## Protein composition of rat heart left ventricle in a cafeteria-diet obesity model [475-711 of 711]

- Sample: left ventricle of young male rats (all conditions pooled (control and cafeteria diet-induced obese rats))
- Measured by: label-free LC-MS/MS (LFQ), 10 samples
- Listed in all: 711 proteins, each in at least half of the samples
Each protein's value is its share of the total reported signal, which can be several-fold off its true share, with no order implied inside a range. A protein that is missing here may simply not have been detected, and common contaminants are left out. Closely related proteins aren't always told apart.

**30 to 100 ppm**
- A0A0G2K1T8
- Acp1 Low molecular weight phosphotyrosine protein phosphatase
- Acsf3 Acyl-CoA synthetase family member 3
- Adh5 Alcohol dehydrogenase class-3
- Adipoq 30 kDa adipocyte complement-related protein
- Ahcy Adenosylhomocysteinase
- Akr1c15 Aldo-keto reductase family 1 member C15
- Anp32a Acidic leucine-rich nuclear phosphoprotein 32 family member A
- Anxa1 Annexin A1
- Anxa11 Annexin
- Anxa3 Annexin A3
- Apoa2 Apolipoprotein A-II
- Apoh Beta-2-glycoprotein 1
- Apool MICOS complex subunit
- Arf1/Arf3/Arf2/… ADP-ribosylation factor 1
- Atp1b1 Sodium/potassium-transporting ATPase subunit beta-1
- Auh Methylglutaconyl-CoA hydratase, mitochondrial
- Cdh2 Cadherin-2
- Cfb Complement factor B
- Cfh
- Clic4 Chloride intracellular channel protein 4
- Clu Clusterin
- Col15a1 Collagen alpha-1(XV) chain
- Coq3 Ubiquinone biosynthesis O-methyltransferase, mitochondrial
- Coq5 2-methoxy-6-polyprenyl-1,4-benzoquinol methylase, mitochondrial
- Cox7a2l Cytochrome c oxidase subunit 7A2-like, mitochondrial
- Cox8b Cytochrome c oxidase subunit 8B, mitochondrial
- Cryl1 Lambda-crystallin homolog
- Ctsb Cathepsin B
- Dctn2 Dynactin subunit 2
- Dsp Desmoplakin
- Dusp3 Dual specificity protein phosphatase
- Eef1a1 Elongation factor 1-alpha 1
- Eef1b2 Elongation factor 1-beta
- Eif4h Eukaryotic translation initiation factor 4H
- Elob Elongin-B
- Eloc Elongin-C
- Endog
- F2 Prothrombin
- Fn1 Fibronectin
- Gfm1 Elongation factor G, mitochondrial
- Glrx3 Glutaredoxin-3
- Gmpr GMP reductase 1
- Gpx3 Glutathione peroxidase 3
- Gripap1 GRIP1-associated protein 1
- Gstk1 Glutathione S-transferase kappa 1
- Gstm7 Glutathione S-transferase
- Gstp1 Glutathione S-transferase P
- Hmgcl Hydroxymethylglutaryl-CoA lyase, mitochondrial
- Hnrnpab Heterogeneous nuclear ribonucleoprotein A/B
- Hnrnpu Heterogeneous nuclear ribonucleoprotein U
- Hsp90aa1 Heat shock protein HSP 90-alpha
- Hsp90b1 Endoplasmin
- Hspa1b/Hspa1a Heat shock 70 kDa protein 1B
- Hspb8 Heat shock protein beta-8
- Iars2 Isoleucine--tRNA ligase, mitochondrial
- Idh1 Isocitrate dehydrogenase [NADP] cytoplasmic
- Kng1 Kininogen-1
- Kyat3 Kynurenine--oxoglutarate transaminase 3
- Lap3 Cytosol aminopeptidase
- Ldhd Probable D-lactate dehydrogenase, mitochondrial
- Lgals5 Galectin-5
- Lonp1 Lon protease homolog, mitochondrial
- Lypla1 Acyl-protein thioesterase 1
- Mavs Mitochondrial antiviral-signaling protein
- Me3 Malic enzyme
- Mlycd Malonyl-CoA decarboxylase, mitochondrial
- Mrpl12 Large ribosomal subunit protein bL12m
- Mtx2 Metaxin 2
- Mylk3 Myosin light chain kinase 3
- Naxe NAD(P)H-hydrate epimerase
- Nexn Nexilin
- Nfu1 NFU1 iron-sulfur cluster scaffold homolog, mitochondrial
- Nsfl1c NSFL1 cofactor p47
- Ola1 Obg-like ATPase 1
- Pcmt1 Protein-L-isoaspartate(D-aspartate) O-methyltransferase
- Pdia6 Protein disulfide-isomerase A6
- Pgls 6-phosphogluconolactonase
- Pgm5 Phosphoglucomutase-like protein 5
- Phpt1
- Plin4 Perilipin 4
- Ppa1 inorganic diphosphatase
- Ppib Peptidyl-prolyl cis-trans isomerase B
- Ppif Peptidyl-prolyl cis-trans isomerase F, mitochondrial
- Ppp1r12b Protein phosphatase 1 regulatory subunit
- Prkaca cAMP-dependent protein kinase catalytic subunit alpha
- Psma5 Proteasome subunit alpha type-5
- Ptgr2 Prostaglandin reductase 2
- Q63580 Titin
- Qdpr Dihydropteridine reductase
- Rab1b Ras-related protein Rab-1B
- Rack1 Small ribosomal subunit protein RACK1
- Rlc-a Myosin regulatory light chain RLC-A
- Rplp0 Large ribosomal subunit protein uL10
- Rps12 Small ribosomal subunit protein eS12
- S100a6 Protein S100-A6
- Sdhc Succinate dehydrogenase cytochrome b560 subunit, mitochondrial
- Serpina6 Corticosteroid-binding globulin
- Serpinh1 Serpin H1
- Sgca Sarcoglycan, alpha
- St13 Hsc70-interacting protein
- Tagln Transgelin
- Timm44 Mitochondrial import inner membrane translocase subunit TIM44
- Tln2 Talin 2
- Txndc17 Thioredoxin domain-containing protein 17
- Txnl1 Thioredoxin-like protein 1
- Ube2l3
- Ube2n Ubiquitin-conjugating enzyme E2 N
- Ybx1 Y-box-binding protein 1
- Ywhab 14-3-3 protein beta/alpha

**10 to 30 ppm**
- Abhd11 sn-1-specific diacylglycerol lipase ABHD11
- Acadsb Short/branched chain specific acyl-CoA dehydrogenase, mitochondrial
- Actr3 Actin-related protein 3
- Acyp2 Acylphosphatase-2
- Adsl Adenylosuccinate lyase
- Ak4 Adenylate kinase 4, mitochondrial
- Aqp1 Aquaporin-1
- Asph Asph protein
- Canx Calnexin
- Cap1 Adenylyl cyclase-associated protein 1
- Capg Macrophage-capping protein
- Cct2 T-complex protein 1 subunit beta
- Cct5 T-complex protein 1 subunit epsilon
- Cct7 T-complex protein 1 subunit eta
- Cdh13 Cadherin-13
- Cfi Complement factor I
- Cmpk1 UMP-CMP kinase
- Cmya5 Cardiomyopathy-associated protein 5
- Coq6 Ubiquinone biosynthesis monooxygenase COQ6, mitochondrial
- Cyb5a Cytochrome b5
- Cyb5r3 NADH-cytochrome b5 reductase 3
- Dag1 Dystroglycan 1
- Ddah1 N(G),N(G)-dimethylarginine dimethylaminohydrolase 1
- Dglucy D-glutamate cyclase, mitochondrial
- Dnaja3 DnaJ heat shock protein family (Hsp40) member A3
- Echdc2 Enoyl CoA hydratase domain containing 2
- Eif3j Eukaryotic translation initiation factor 3 subunit J
- Ezr Ezrin
- Fblim1 Filamin binding LIM protein 1
- Fis1 Mitochondrial fission 1 protein
- Flna
- Gcdh Glutaryl-CoA dehydrogenase, mitochondrial
- Gnai2 Guanine nucleotide-binding protein G(i) subunit alpha-2
- Gstz1 Maleylacetoacetate isomerase
- H2az1 Histone H2A.Z
- Hagh Hydroxyacylglutathione hydrolase, mitochondrial
- Hnrnpa1 Heterogeneous nuclear ribonucleoprotein A1
- Isca2 Iron-sulfur cluster assembly 2
- Isoc2b Isochorismatase domain containing 2b
- Itgb1 Integrin beta-1
- Itih2 Inter-alpha-trypsin inhibitor heavy chain 2
- Klhl41 Kelch-like protein 41
- Kpnb1 Importin subunit beta-1
- L2hgdh L-2-hydroxyglutarate dehydrogenase, mitochondrial
- Lama4 Laminin subunit alpha-4
- Mcee Methylmalonyl CoA epimerase
- Mcpt1 Mast cell protease 1
- Mix23 Protein MIX23
- Mpc1 Mitochondrial pyruvate carrier 1
- Mt-nd1 NADH-ubiquinone oxidoreductase chain 1
- Myh7b Myosin-7B
- Nampt Nicotinamide phosphoribosyltransferase
- Nap1l4 Nucleosome assembly protein 1-like 4
- Ncl Nucleolin
- Nol3 Nucleolar protein 3
- Obscn Obscurin, cytoskeletal calmodulin and titin-interacting RhoGEF
- Otub1 Ubiquitin thioesterase OTUB1
- P20767 Ig lambda-2 chain C region
- Pabpc1 Polyadenylate-binding protein 1
- Palmd Palmdelphin
- Pbxip1 Pre-B-cell leukemia transcription factor-interacting protein 1
- Pcbp2 Pcbp2 protein
- Perm1 PPARGC1 and ESRR induced regulator, muscle 1
- Pex19 Peroxisomal biogenesis factor 19
- Pkp2 Plakophilin-2
- Plec Plectin
- Psma1 Proteasome subunit alpha type-1
- Psma6 Proteasome subunit alpha type-6
- Psmb2 Proteasome subunit beta type-2
- Psmd2 26S proteasome non-ATPase regulatory subunit 2
- Q642A4 UPF0598 protein C8orf82 homolog
- Ran/Rasl2-9 GTP-binding nuclear protein Ran
- Ranbp1 RAN binding protein 1
- Rhoa Transforming protein RhoA
- Rnh1 Ribonuclease inhibitor
- Rpl30 Large ribosomal subunit protein eL30
- Rpl7 Large ribosomal subunit protein uL30
- Rps3 Small ribosomal subunit protein uS3
- Rps4x Small ribosomal subunit protein eS4
- Rps5 Small ribosomal subunit protein uS7
- Rps7 Small ribosomal subunit protein eS7
- Rtn4ip1
- Rwdd4
- S100a1 Protein S100-A1
- Samm50 Sorting and assembly machinery component 50 homolog
- Sccpdh Saccharopine dehydrogenase-like oxidoreductase
- Scp2 Sterol carrier protein 2
- Serbp1 SERPINE1 mRNA-binding protein 1
- Serpinb6
- Serpinf2 RCG33981, isoform CRA_a
- Sgcg Gamma-sarcoglycan
- Skp1 S-phase kinase-associated protein 1
- Slmap Sarcolemmal membrane-associated protein
- Suox Sulfite oxidase, mitochondrial
- Synpo Synaptopodin
- Tcap Telethonin
- Tfam Transcription factor A, mitochondrial
- Timm8b Mitochondrial import inner membrane translocase subunit Tim8 B
- Tkt Transketolase
- Tsfm Elongation factor Ts, mitochondrial
- Txlnb Taxilin beta
- Txn2 Thioredoxin, mitochondrial
- Ube2v2 Ubiquitin-conjugating enzyme E2 variant 2
- Usp5 Ubiquitin carboxyl-terminal hydrolase
- Ywhaq 14-3-3 protein theta

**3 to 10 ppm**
- Atp6v1g1 V-type proton ATPase subunit G
- Ddx3x RNA helicase
- Ephx2 Bifunctional epoxide hydrolase 2
- Fdx1 Adrenodoxin, mitochondrial
- Fermt2 Fermitin family homolog 2 (Drosophila)
- Gstm1 Glutathione S-transferase Mu 1
- H1-5 Histone H1.5
- Lmnb1 Lamin-B1
- Macroh2a1 Core histone macro-H2A.1
- Mt-nd4 NADH-ubiquinone oxidoreductase chain 4
- Pafah1b1 Platelet-activating factor acetylhydrolase IB subunit alpha
- Pdcd5 Programmed cell death protein 5
- Pgd 6-phosphogluconate dehydrogenase, decarboxylating
- Ppp5c Serine/threonine-protein phosphatase 5
- Ppp6r1
- S100a4 Protein S100-A4
- Sirt3 NAD-dependent protein deacetylase
- Synpo2l Synaptopodin 2-like
- Txndc5 Thioredoxin domain-containing protein 5
- Ubxn1 UBX domain-containing protein 1

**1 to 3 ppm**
- Fus Fus RNA binding protein
- Rpl15 Large ribosomal subunit protein eL15